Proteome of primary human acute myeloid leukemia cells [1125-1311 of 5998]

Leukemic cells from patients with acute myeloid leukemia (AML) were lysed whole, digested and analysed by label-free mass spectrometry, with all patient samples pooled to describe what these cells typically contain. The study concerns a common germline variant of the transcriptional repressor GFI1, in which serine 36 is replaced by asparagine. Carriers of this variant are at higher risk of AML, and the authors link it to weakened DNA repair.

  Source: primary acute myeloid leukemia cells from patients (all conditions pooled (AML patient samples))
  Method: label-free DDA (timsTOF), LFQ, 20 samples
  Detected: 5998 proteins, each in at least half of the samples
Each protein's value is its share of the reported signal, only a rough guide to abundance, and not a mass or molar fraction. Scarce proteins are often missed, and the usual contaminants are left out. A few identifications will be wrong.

{"rank": 1125, "symbol": "STAT2", "description": "Signal transducer and activator of transcription 2", "abundance (ppm)": 150, "detected in": "20/20"}
{"rank": 1126, "symbol": "GLOD4", "description": "Glyoxalase domain-containing protein 4", "abundance (ppm)": 150, "detected in": "20/20"}
{"rank": 1127, "symbol": "SF3A2", "description": "Splicing factor 3A subunit 2", "abundance (ppm)": 150, "detected in": "20/20"}
{"rank": 1128, "symbol": "ACSS1", "description": "Acetyl-coenzyme A synthetase 2-like, mitochondrial", "abundance (ppm)": 140, "detected in": "20/20"}
{"rank": 1129, "symbol": "WDR18", "description": "WD repeat-containing protein 18", "abundance (ppm)": 140, "detected in": "20/20"}
{"rank": 1130, "symbol": "RBM34", "description": "RNA-binding protein 34", "abundance (ppm)": 140, "detected in": "20/20"}
{"rank": 1131, "symbol": "NAP1L4", "description": "Nucleosome assembly protein 1-like 4", "abundance (ppm)": 140, "detected in": "20/20"}
{"rank": 1132, "symbol": "EIF3L", "description": "Eukaryotic translation initiation factor 3 subunit L", "abundance (ppm)": 140, "detected in": "20/20"}
{"rank": 1133, "symbol": "RALB", "description": "Ras-related protein Ral-B", "abundance (ppm)": 140, "detected in": "20/20"}
{"rank": 1134, "symbol": "SMAP", "description": "Small acidic protein", "abundance (ppm)": 140, "detected in": "20/20"}
{"rank": 1135, "symbol": "EIF3K", "description": "Eukaryotic translation initiation factor 3 subunit K", "abundance (ppm)": 140, "detected in": "20/20"}
{"rank": 1136, "symbol": "STAT5A", "description": "Signal transducer and activator of transcription 5A", "abundance (ppm)": 140, "detected in": "20/20"}
{"rank": 1137, "symbol": "KCNAB2", "description": "Voltage-gated potassium channel subunit beta-2", "abundance (ppm)": 140, "detected in": "20/20"}
{"rank": 1138, "symbol": "GLRX", "description": "Glutaredoxin-1", "abundance (ppm)": 140, "detected in": "20/20"}
{"rank": 1139, "symbol": "ATP6V1E1", "description": "V-type proton ATPase subunit E 1", "abundance (ppm)": 140, "detected in": "20/20"}
{"rank": 1140, "symbol": "CNDP2", "description": "Cytosolic non-specific dipeptidase", "abundance (ppm)": 140, "detected in": "20/20"}
{"rank": 1141, "symbol": "PELP1", "description": "Proline-, glutamic acid- and leucine-rich protein 1", "abundance (ppm)": 140, "detected in": "20/20"}
{"rank": 1142, "symbol": "ICAM3", "description": "Intercellular adhesion molecule 3", "abundance (ppm)": 140, "detected in": "20/20"}
{"rank": 1143, "symbol": "BIN2", "description": "Bridging integrator 2", "abundance (ppm)": 140, "detected in": "20/20"}
{"rank": 1144, "symbol": "VPS26A", "description": "Vacuolar protein sorting-associated protein 26A", "abundance (ppm)": 140, "detected in": "20/20"}
{"rank": 1145, "symbol": "RAB3D", "description": "Ras-related protein Rab-3D", "abundance (ppm)": 140, "detected in": "20/20"}
{"rank": 1146, "symbol": "CSNK2A1/CSNK2A3", "description": "Casein kinase II subunit alpha", "abundance (ppm)": 140, "detected in": "20/20"}
{"rank": 1147, "symbol": "FLOT2", "description": "Flotillin-2", "abundance (ppm)": 140, "detected in": "20/20"}
{"rank": 1148, "symbol": "SEC62", "description": "Translocation protein SEC62", "abundance (ppm)": 140, "detected in": "20/20"}
{"rank": 1149, "symbol": "TOMM22", "description": "Mitochondrial import receptor subunit TOM22 homolog", "abundance (ppm)": 140, "detected in": "20/20"}
{"rank": 1150, "symbol": "ABRACL", "description": "Costars family protein ABRACL", "abundance (ppm)": 140, "detected in": "20/20"}
{"rank": 1151, "symbol": "GNG2", "description": "Guanine nucleotide-binding protein G(I)/G(S)/G(O) subunit gamma-2", "abundance (ppm)": 140, "detected in": "20/20"}
{"rank": 1152, "symbol": "SPTA1", "description": "Spectrin alpha chain, erythrocytic 1", "abundance (ppm)": 140, "detected in": "20/20"}
{"rank": 1153, "symbol": "GLO1", "description": "Lactoylglutathione lyase", "abundance (ppm)": 140, "detected in": "20/20"}
{"rank": 1154, "symbol": "NUP54", "description": "Nucleoporin p54", "abundance (ppm)": 140, "detected in": "20/20"}
{"rank": 1155, "symbol": "TIMM44", "description": "Mitochondrial import inner membrane translocase subunit TIM44", "abundance (ppm)": 140, "detected in": "20/20"}
{"rank": 1156, "symbol": "COPB1", "description": "Coatomer subunit beta", "abundance (ppm)": 140, "detected in": "20/20"}
{"rank": 1157, "symbol": "REEP5", "description": "Receptor expression-enhancing protein 5", "abundance (ppm)": 140, "detected in": "20/20"}
{"rank": 1158, "symbol": "PSMB3", "description": "Proteasome subunit beta type-3", "abundance (ppm)": 140, "detected in": "20/20"}
{"rank": 1159, "symbol": "MCFD2", "description": "Multiple coagulation factor deficiency protein 2", "abundance (ppm)": 140, "detected in": "20/20"}
{"rank": 1160, "symbol": "IFITM3", "description": "Interferon-induced transmembrane protein 3", "abundance (ppm)": 140, "detected in": "20/20"}
{"rank": 1161, "symbol": "CAPN2", "description": "Calpain-2 catalytic subunit", "abundance (ppm)": 140, "detected in": "20/20"}
{"rank": 1162, "symbol": "NUP98", "description": "Nuclear pore complex protein Nup98-Nup96", "abundance (ppm)": 140, "detected in": "20/20"}
{"rank": 1163, "symbol": "PLOD3", "description": "Multifunctional procollagen lysine hydroxylase and glycosyltransferase LH3", "abundance (ppm)": 140, "detected in": "20/20"}
{"rank": 1164, "symbol": "OCIAD1", "description": "OCIA domain-containing protein 1", "abundance (ppm)": 140, "detected in": "20/20"}
{"rank": 1165, "symbol": "MLLT1", "description": "Protein ENL", "abundance (ppm)": 140, "detected in": "20/20"}
{"rank": 1166, "symbol": "KIF5B", "description": "Kinesin-1 heavy chain", "abundance (ppm)": 140, "detected in": "20/20"}
{"rank": 1167, "symbol": "GFM1", "description": "Elongation factor G, mitochondrial", "abundance (ppm)": 140, "detected in": "20/20"}
{"rank": 1168, "symbol": "PSMD6", "description": "26S proteasome non-ATPase regulatory subunit 6", "abundance (ppm)": 140, "detected in": "20/20"}
{"rank": 1169, "symbol": "SNRPD1", "description": "Small nuclear ribonucleoprotein Sm D1", "abundance (ppm)": 140, "detected in": "20/20"}
{"rank": 1170, "symbol": "APRT", "description": "Adenine phosphoribosyltransferase", "abundance (ppm)": 140, "detected in": "20/20"}
{"rank": 1171, "symbol": "DYSF", "description": "Dysferlin", "abundance (ppm)": 140, "detected in": "20/20"}
{"rank": 1172, "symbol": "ARHGAP45", "description": "Rho GTPase-activating protein 45", "abundance (ppm)": 140, "detected in": "20/20"}
{"rank": 1173, "symbol": "MCM6", "description": "DNA replication licensing factor MCM6", "abundance (ppm)": 140, "detected in": "20/20"}
{"rank": 1174, "symbol": "IPO5", "description": "Importin-5", "abundance (ppm)": 140, "detected in": "20/20"}
{"rank": 1175, "symbol": "MAST4", "description": "Microtubule-associated serine/threonine-protein kinase 4", "abundance (ppm)": 140, "detected in": "16/20"}
{"rank": 1176, "symbol": "AGA", "description": "N(4)-(beta-N-acetylglucosaminyl)-L-asparaginase", "abundance (ppm)": 140, "detected in": "20/20"}
{"rank": 1177, "symbol": "DNAJA1", "description": "DnaJ homolog subfamily A member 1", "abundance (ppm)": 140, "detected in": "20/20"}
{"rank": 1178, "symbol": "CMAS", "description": "N-acylneuraminate cytidylyltransferase", "abundance (ppm)": 140, "detected in": "20/20"}
{"rank": 1179, "symbol": "NDUFB3", "description": "NADH dehydrogenase [ubiquinone] 1 beta subcomplex subunit 3", "abundance (ppm)": 140, "detected in": "20/20"}
{"rank": 1180, "symbol": "EVI2B", "description": "Protein EVI2B", "abundance (ppm)": 140, "detected in": "19/20"}
{"rank": 1181, "symbol": "CLU", "description": "Clusterin", "abundance (ppm)": 140, "detected in": "20/20"}
{"rank": 1182, "symbol": "RARS1", "description": "Arginine--tRNA ligase, cytoplasmic", "abundance (ppm)": 140, "detected in": "20/20"}
{"rank": 1183, "symbol": "PBXIP1", "description": "Pre-B-cell leukemia transcription factor-interacting protein 1", "abundance (ppm)": 140, "detected in": "20/20"}
{"rank": 1184, "symbol": "TM9SF3", "description": "Transmembrane 9 superfamily member 3", "abundance (ppm)": 140, "detected in": "20/20"}
{"rank": 1185, "symbol": "SRGN", "description": "Serglycin", "abundance (ppm)": 140, "detected in": "20/20"}
{"rank": 1186, "symbol": "NDUFA9", "description": "NADH dehydrogenase [ubiquinone] 1 alpha subcomplex subunit 9, mitochondrial", "abundance (ppm)": 140, "detected in": "20/20"}
{"rank": 1187, "symbol": "ADAR", "description": "Double-stranded RNA-specific adenosine deaminase", "abundance (ppm)": 140, "detected in": "20/20"}
{"rank": 1188, "symbol": "EPDR1", "description": "Mammalian ependymin-related protein 1", "abundance (ppm)": 140, "detected in": "20/20"}
{"rank": 1189, "symbol": "PSMC2", "description": "26S proteasome regulatory subunit 7", "abundance (ppm)": 140, "detected in": "20/20"}
{"rank": 1190, "symbol": "CA2", "description": "Carbonic anhydrase 2", "abundance (ppm)": 140, "detected in": "20/20"}
{"rank": 1191, "symbol": "CALU", "description": "Calumenin", "abundance (ppm)": 140, "detected in": "20/20"}
{"rank": 1192, "symbol": "IGBP1", "description": "Immunoglobulin-binding protein 1", "abundance (ppm)": 140, "detected in": "20/20"}
{"rank": 1193, "symbol": "DNAJC8", "description": "DnaJ homolog subfamily C member 8", "abundance (ppm)": 140, "detected in": "20/20"}
{"rank": 1194, "symbol": "HDAC1", "description": "Histone deacetylase 1", "abundance (ppm)": 140, "detected in": "20/20"}
{"rank": 1195, "symbol": "EMD", "description": "Emerin", "abundance (ppm)": 140, "detected in": "20/20"}
{"rank": 1196, "symbol": "MAPK1", "description": "Mitogen-activated protein kinase 1", "abundance (ppm)": 140, "detected in": "20/20"}
{"rank": 1197, "symbol": "DOCK2", "description": "Dedicator of cytokinesis protein 2", "abundance (ppm)": 140, "detected in": "20/20"}
{"rank": 1198, "symbol": "S100P", "description": "Protein S100-P", "abundance (ppm)": 140, "detected in": "19/20"}
{"rank": 1199, "symbol": "DNAJC13", "description": "DnaJ homolog subfamily C member 13", "abundance (ppm)": 140, "detected in": "20/20"}
{"rank": 1200, "symbol": "NUP50", "description": "Nuclear pore complex protein Nup50", "abundance (ppm)": 140, "detected in": "20/20"}
{"rank": 1201, "symbol": "MYO18A", "description": "Unconventional myosin-XVIIIa", "abundance (ppm)": 130, "detected in": "20/20"}
{"rank": 1202, "symbol": "NAPRT", "description": "Nicotinate phosphoribosyltransferase", "abundance (ppm)": 130, "detected in": "20/20"}
{"rank": 1203, "symbol": "COLGALT1", "description": "Procollagen galactosyltransferase 1", "abundance (ppm)": 130, "detected in": "20/20"}
{"rank": 1204, "symbol": "PAFAH1B2", "description": "Platelet-activating factor acetylhydrolase IB subunit alpha2", "abundance (ppm)": 130, "detected in": "20/20"}
{"rank": 1205, "symbol": "NPEPPS", "description": "Puromycin-sensitive aminopeptidase", "abundance (ppm)": 130, "detected in": "20/20"}
{"rank": 1206, "symbol": "EIF3M", "description": "Eukaryotic translation initiation factor 3 subunit M", "abundance (ppm)": 130, "detected in": "20/20"}
{"rank": 1207, "symbol": "ACTR1B", "description": "Beta-centractin", "abundance (ppm)": 130, "detected in": "20/20"}
{"rank": 1208, "symbol": "NIT2", "description": "Omega-amidase NIT2", "abundance (ppm)": 130, "detected in": "20/20"}
{"rank": 1209, "symbol": "PMPCB", "description": "Mitochondrial-processing peptidase subunit beta", "abundance (ppm)": 130, "detected in": "20/20"}
{"rank": 1210, "symbol": "ARGLU1", "description": "Arginine and glutamate-rich protein 1", "abundance (ppm)": 130, "detected in": "20/20"}
{"rank": 1211, "symbol": "SPTLC1", "description": "Serine palmitoyltransferase 1", "abundance (ppm)": 130, "detected in": "20/20"}
{"rank": 1212, "symbol": "DYNC1LI1", "description": "Cytoplasmic dynein 1 light intermediate chain 1", "abundance (ppm)": 130, "detected in": "20/20"}
{"rank": 1213, "symbol": "NUP35", "description": "Nucleoporin NUP35", "abundance (ppm)": 130, "detected in": "20/20"}
{"rank": 1214, "symbol": "PSMD13", "description": "26S proteasome non-ATPase regulatory subunit 13", "abundance (ppm)": 130, "detected in": "20/20"}
{"rank": 1215, "symbol": "LSM8", "description": "U6 snRNA-associated Sm-like protein LSm8", "abundance (ppm)": 130, "detected in": "20/20"}
{"rank": 1216, "symbol": "STRN", "description": "Striatin", "abundance (ppm)": 130, "detected in": "20/20"}
{"rank": 1217, "symbol": "ADA2", "description": "Adenosine deaminase 2", "abundance (ppm)": 130, "detected in": "20/20"}
{"rank": 1218, "symbol": "RFC2", "description": "Replication factor C subunit 2", "abundance (ppm)": 130, "detected in": "20/20"}
{"rank": 1219, "symbol": "CRYZ", "description": "Quinone oxidoreductase", "abundance (ppm)": 130, "detected in": "20/20"}
{"rank": 1220, "symbol": "SEPTIN11", "description": "Septin-11", "abundance (ppm)": 130, "detected in": "20/20"}
{"rank": 1221, "symbol": "NUP58", "description": "Nucleoporin p58/p45", "abundance (ppm)": 130, "detected in": "20/20"}
{"rank": 1222, "symbol": "VIPAS39", "description": "Spermatogenesis-defective protein 39 homolog", "abundance (ppm)": 130, "detected in": "20/20"}
{"rank": 1223, "symbol": "RHOT2", "description": "Mitochondrial Rho GTPase 2", "abundance (ppm)": 130, "detected in": "20/20"}
{"rank": 1224, "symbol": "OPA1", "description": "Dynamin-like GTPase OPA1, mitochondrial", "abundance (ppm)": 130, "detected in": "20/20"}
{"rank": 1225, "symbol": "DPYSL2", "description": "Dihydropyrimidinase-related protein 2", "abundance (ppm)": 130, "detected in": "20/20"}
{"rank": 1226, "symbol": "QARS1", "description": "Glutamine--tRNA ligase", "abundance (ppm)": 130, "detected in": "20/20"}
{"rank": 1227, "symbol": "DCPS", "description": "m7GpppX diphosphatase", "abundance (ppm)": 130, "detected in": "20/20"}
{"rank": 1228, "symbol": "CYB5R1", "description": "NADH-cytochrome b5 reductase 1", "abundance (ppm)": 130, "detected in": "20/20"}
{"rank": 1229, "symbol": "LAMTOR3", "description": "Ragulator complex protein LAMTOR3", "abundance (ppm)": 130, "detected in": "20/20"}
{"rank": 1230, "symbol": "SMARCA2", "description": "SWI/SNF-related matrix-associated actin-dependent regulator of chromatin subfamily A member 2", "abundance (ppm)": 130, "detected in": "20/20"}
{"rank": 1231, "symbol": "SARS2", "description": "Serine--tRNA ligase, mitochondrial", "abundance (ppm)": 130, "detected in": "20/20"}
{"rank": 1232, "symbol": "SAR1A", "description": "Small COPII coat GTPase SAR1A", "abundance (ppm)": 130, "detected in": "20/20"}
{"rank": 1233, "symbol": "ZBED1", "description": "E3 SUMO-protein ligase ZBED1", "abundance (ppm)": 130, "detected in": "17/20"}
{"rank": 1234, "symbol": "LGALS9", "description": "Galectin-9", "abundance (ppm)": 130, "detected in": "20/20"}
{"rank": 1235, "symbol": "RALA", "description": "Ras-related protein Ral-A", "abundance (ppm)": 130, "detected in": "19/20"}
{"rank": 1236, "symbol": "NIPSNAP1", "description": "Protein NipSnap homolog 1", "abundance (ppm)": 130, "detected in": "20/20"}
{"rank": 1237, "symbol": "RCOR1", "description": "REST corepressor 1", "abundance (ppm)": 130, "detected in": "20/20"}
{"rank": 1238, "symbol": "SCARB2", "description": "Lysosome membrane protein 2", "abundance (ppm)": 130, "detected in": "20/20"}
{"rank": 1239, "symbol": "FGG", "description": "Fibrinogen gamma chain", "abundance (ppm)": 130, "detected in": "20/20"}
{"rank": 1240, "symbol": "SLC1A5", "description": "Neutral amino acid transporter B(0)", "abundance (ppm)": 130, "detected in": "20/20"}
{"rank": 1241, "symbol": "CBX1", "description": "Chromobox protein homolog 1", "abundance (ppm)": 130, "detected in": "20/20"}
{"rank": 1242, "symbol": "EPRS1", "description": "Bifunctional glutamate/proline--tRNA ligase", "abundance (ppm)": 130, "detected in": "20/20"}
{"rank": 1243, "symbol": "SPTLC2", "description": "Serine palmitoyltransferase 2", "abundance (ppm)": 130, "detected in": "20/20"}
{"rank": 1244, "symbol": "HDGFL2", "description": "Hepatoma-derived growth factor-related protein 2", "abundance (ppm)": 130, "detected in": "20/20"}
{"rank": 1245, "symbol": "BSG", "description": "Basigin", "abundance (ppm)": 130, "detected in": "20/20"}
{"rank": 1246, "symbol": "GLRX5", "description": "Glutaredoxin-related protein 5, mitochondrial", "abundance (ppm)": 130, "detected in": "20/20"}
{"rank": 1247, "symbol": "KDM1A", "description": "Lysine-specific histone demethylase 1A", "abundance (ppm)": 130, "detected in": "20/20"}
{"rank": 1248, "symbol": "TIMM9", "description": "Mitochondrial import inner membrane translocase subunit Tim9", "abundance (ppm)": 130, "detected in": "20/20"}
{"rank": 1249, "symbol": "NDUFA7", "description": "NADH dehydrogenase [ubiquinone] 1 alpha subcomplex subunit 7", "abundance (ppm)": 130, "detected in": "20/20"}
{"rank": 1250, "symbol": "PNN", "description": "Pinin", "abundance (ppm)": 130, "detected in": "20/20"}
{"rank": 1251, "symbol": "KGD4", "description": "Alpha-ketoglutarate dehydrogenase component 4", "abundance (ppm)": 130, "detected in": "20/20"}
{"rank": 1252, "symbol": "MTREX", "description": "Exosome RNA helicase MTR4", "abundance (ppm)": 130, "detected in": "20/20"}
{"rank": 1253, "symbol": "AMPD3", "description": "AMP deaminase 3", "abundance (ppm)": 130, "detected in": "20/20"}
{"rank": 1254, "symbol": "ARHGEF1", "description": "Rho guanine nucleotide exchange factor 1", "abundance (ppm)": 130, "detected in": "20/20"}
{"rank": 1255, "symbol": "PMPCA", "description": "Mitochondrial-processing peptidase subunit alpha", "abundance (ppm)": 130, "detected in": "20/20"}
{"rank": 1256, "symbol": "RRP12", "description": "RRP12-like protein", "abundance (ppm)": 130, "detected in": "20/20"}
{"rank": 1257, "symbol": "SNRPF", "description": "Small nuclear ribonucleoprotein F", "abundance (ppm)": 130, "detected in": "20/20"}
{"rank": 1258, "symbol": "CKAP4", "description": "Cytoskeleton-associated protein 4", "abundance (ppm)": 130, "detected in": "20/20"}
{"rank": 1259, "symbol": "BAZ1B", "description": "Tyrosine-protein kinase BAZ1B", "abundance (ppm)": 130, "detected in": "20/20"}
{"rank": 1260, "symbol": "TARDBP", "description": "TAR DNA-binding protein 43", "abundance (ppm)": 130, "detected in": "20/20"}
{"rank": 1261, "symbol": "CARS2", "description": "Probable cysteine--tRNA ligase, mitochondrial", "abundance (ppm)": 130, "detected in": "20/20"}
{"rank": 1262, "symbol": "NHERF1", "description": "Na(+)/H(+) exchange regulatory cofactor NHE-RF1", "abundance (ppm)": 130, "detected in": "20/20"}
{"rank": 1263, "symbol": "LPCAT3", "description": "Lysophospholipid acyltransferase 5", "abundance (ppm)": 130, "detected in": "20/20"}
{"rank": 1264, "symbol": "NUP155", "description": "Nuclear pore complex protein Nup155", "abundance (ppm)": 130, "detected in": "20/20"}
{"rank": 1265, "symbol": "RAB21", "description": "Ras-related protein Rab-21", "abundance (ppm)": 130, "detected in": "20/20"}
{"rank": 1266, "symbol": "PSMC6", "description": "26S proteasome regulatory subunit 10B", "abundance (ppm)": 130, "detected in": "20/20"}
{"rank": 1267, "symbol": "QKI", "description": "KH domain-containing RNA-binding protein QKI", "abundance (ppm)": 130, "detected in": "20/20"}
{"rank": 1268, "symbol": "HMGCL", "description": "Hydroxymethylglutaryl-CoA lyase, mitochondrial", "abundance (ppm)": 130, "detected in": "20/20"}
{"rank": 1269, "symbol": "RPL24", "description": "Large ribosomal subunit protein eL24", "abundance (ppm)": 130, "detected in": "20/20"}
{"rank": 1270, "symbol": "SAE1", "description": "SUMO-activating enzyme subunit 1", "abundance (ppm)": 130, "detected in": "20/20"}
{"rank": 1271, "symbol": "DDRGK1", "description": "DDRGK domain-containing protein 1", "abundance (ppm)": 130, "detected in": "20/20"}
{"rank": 1272, "symbol": "IL1RAP", "description": "Interleukin-1 receptor accessory protein", "abundance (ppm)": 130, "detected in": "19/20"}
{"rank": 1273, "symbol": "APOO", "description": "MICOS complex subunit MIC26", "abundance (ppm)": 130, "detected in": "20/20"}
{"rank": 1274, "symbol": "GPSM1", "description": "G-protein-signaling modulator 1", "abundance (ppm)": 130, "detected in": "16/20"}
{"rank": 1275, "symbol": "ASH2L", "description": "Set1/Ash2 histone methyltransferase complex subunit ASH2", "abundance (ppm)": 130, "detected in": "20/20"}
{"rank": 1276, "symbol": "RAD50", "description": "DNA repair protein RAD50", "abundance (ppm)": 130, "detected in": "20/20"}
{"rank": 1277, "symbol": "ELMO1", "description": "Engulfment and cell motility protein 1", "abundance (ppm)": 130, "detected in": "20/20"}
{"rank": 1278, "symbol": "DYNC1I2", "description": "Cytoplasmic dynein 1 intermediate chain 2", "abundance (ppm)": 130, "detected in": "20/20"}
{"rank": 1279, "symbol": "ITPR2", "description": "Inositol 1,4,5-trisphosphate-gated calcium channel ITPR2", "abundance (ppm)": 130, "detected in": "20/20"}
{"rank": 1280, "symbol": "FGB", "description": "Fibrinogen beta chain", "abundance (ppm)": 130, "detected in": "20/20"}
{"rank": 1281, "symbol": "EHD1", "description": "EH domain-containing protein 1", "abundance (ppm)": 130, "detected in": "20/20"}
{"rank": 1282, "symbol": "MRPL3", "description": "Large ribosomal subunit protein uL3m", "abundance (ppm)": 130, "detected in": "20/20"}
{"rank": 1283, "symbol": "ETFDH", "description": "Electron transfer flavoprotein-ubiquinone oxidoreductase, mitochondrial", "abundance (ppm)": 130, "detected in": "20/20"}
{"rank": 1284, "symbol": "DNAJC5", "description": "DnaJ homolog subfamily C member 5", "abundance (ppm)": 130, "detected in": "20/20"}
{"rank": 1285, "symbol": "CHD4", "description": "Chromodomain-helicase-DNA-binding protein 4", "abundance (ppm)": 130, "detected in": "20/20"}
{"rank": 1286, "symbol": "ALDH18A1", "description": "Delta-1-pyrroline-5-carboxylate synthase", "abundance (ppm)": 130, "detected in": "20/20"}
{"rank": 1287, "symbol": "HCK", "description": "Tyrosine-protein kinase HCK", "abundance (ppm)": 130, "detected in": "20/20"}
{"rank": 1288, "symbol": "RRP1", "description": "Ribosomal RNA processing protein 1 homolog A", "abundance (ppm)": 130, "detected in": "20/20"}
{"rank": 1289, "symbol": "GET3", "description": "ATPase GET3", "abundance (ppm)": 130, "detected in": "20/20"}
{"rank": 1290, "symbol": "DTYMK", "description": "Thymidylate kinase", "abundance (ppm)": 130, "detected in": "20/20"}
{"rank": 1291, "symbol": "OXCT1", "description": "Succinyl-CoA:3-ketoacid coenzyme A transferase 1, mitochondrial", "abundance (ppm)": 130, "detected in": "20/20"}
{"rank": 1292, "symbol": "HSDL2", "description": "Hydroxysteroid dehydrogenase-like protein 2", "abundance (ppm)": 130, "detected in": "20/20"}
{"rank": 1293, "symbol": "PDLIM1", "description": "PDZ and LIM domain protein 1", "abundance (ppm)": 120, "detected in": "20/20"}
{"rank": 1294, "symbol": "EIF2S1", "description": "Eukaryotic translation initiation factor 2 subunit 1", "abundance (ppm)": 120, "detected in": "20/20"}
{"rank": 1295, "symbol": "CTNND1", "description": "Catenin delta-1", "abundance (ppm)": 120, "detected in": "20/20"}
{"rank": 1296, "symbol": "SLC35A4", "description": "SLC35A4 upstream open reading frame protein", "abundance (ppm)": 120, "detected in": "20/20"}
{"rank": 1297, "symbol": "GATAD2A", "description": "Transcriptional repressor p66-alpha", "abundance (ppm)": 120, "detected in": "20/20"}
{"rank": 1298, "symbol": "SMARCB1", "description": "SWI/SNF-related matrix-associated actin-dependent regulator of chromatin subfamily B member 1", "abundance (ppm)": 120, "detected in": "20/20"}
{"rank": 1299, "symbol": "STRAP", "description": "Serine-threonine kinase receptor-associated protein", "abundance (ppm)": 120, "detected in": "20/20"}
{"rank": 1300, "symbol": "FMNL1", "description": "Formin-like protein 1", "abundance (ppm)": 120, "detected in": "20/20"}
{"rank": 1301, "symbol": "ENY2", "description": "Transcription and mRNA export factor ENY2", "abundance (ppm)": 120, "detected in": "20/20"}
{"rank": 1302, "symbol": "HDHD5", "description": "Haloacid dehalogenase-like hydrolase domain-containing 5", "abundance (ppm)": 120, "detected in": "20/20"}
{"rank": 1303, "symbol": "NDUFB5", "description": "NADH dehydrogenase [ubiquinone] 1 beta subcomplex subunit 5, mitochondrial", "abundance (ppm)": 120, "detected in": "20/20"}
{"rank": 1304, "symbol": "PAICS", "description": "Bifunctional phosphoribosylaminoimidazole carboxylase/phosphoribosylaminoimidazole succinocarboxamide synthetase", "abundance (ppm)": 120, "detected in": "20/20"}
{"rank": 1305, "symbol": "AP1M1", "description": "AP-1 complex subunit mu-1", "abundance (ppm)": 120, "detected in": "20/20"}
{"rank": 1306, "symbol": "DARS2", "description": "Aspartate--tRNA ligase, mitochondrial", "abundance (ppm)": 120, "detected in": "20/20"}
{"rank": 1307, "symbol": "RANGAP1", "description": "Ran GTPase-activating protein 1", "abundance (ppm)": 120, "detected in": "20/20"}
{"rank": 1308, "symbol": "EIF3B", "description": "Eukaryotic translation initiation factor 3 subunit B", "abundance (ppm)": 120, "detected in": "20/20"}
{"rank": 1309, "symbol": "WDR3", "description": "WD repeat-containing protein 3", "abundance (ppm)": 120, "detected in": "20/20"}
{"rank": 1310, "symbol": "LACTB", "description": "Serine beta-lactamase-like protein LACTB, mitochondrial", "abundance (ppm)": 120, "detected in": "20/20"}
{"rank": 1311, "symbol": "MRPL38", "description": "Large ribosomal subunit protein mL38", "abundance (ppm)": 120, "detected in": "20/20"}